Pseudomonas aeruginosa PA1441 (Flg_hook domain-containing protein)

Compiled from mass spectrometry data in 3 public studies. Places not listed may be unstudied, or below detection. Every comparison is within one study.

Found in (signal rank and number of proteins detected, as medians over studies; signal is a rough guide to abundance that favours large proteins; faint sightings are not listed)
- cultured cells — no. 2300 of 3600 (2 studies, 2200 to 2500)
- cultured cells (Pseudomonas aeruginosa with Pseudomonas phage phiKZ) — no. 2300 of 3300 (1 study)

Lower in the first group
- 60 min vs 0 min after spectinomycin, in wild type — Pseudomonas aeruginosa PAO1 cells grown in LB — 2.3× (n=3)